TG 16:0_16:0_22:4

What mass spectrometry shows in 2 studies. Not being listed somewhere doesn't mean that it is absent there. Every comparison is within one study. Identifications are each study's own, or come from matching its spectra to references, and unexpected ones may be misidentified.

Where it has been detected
- U2OS cells (Homo sapiens) | 1 study
- bone marrow-derived macrophages (Mus musculus) | 1 study

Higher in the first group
- LPS plus IFNγ vs untreated — bone marrow-derived macrophages from mice — 3.7x (n=4)
- dimerizer (8 h) vs untreated — human U2OS osteosarcoma cells expressing Dmr-PERK — 2.2x (n=3)
- dimerizer (24 h) vs untreated — human U2OS osteosarcoma cells expressing Dmr-PERK — 4.2x (n=3)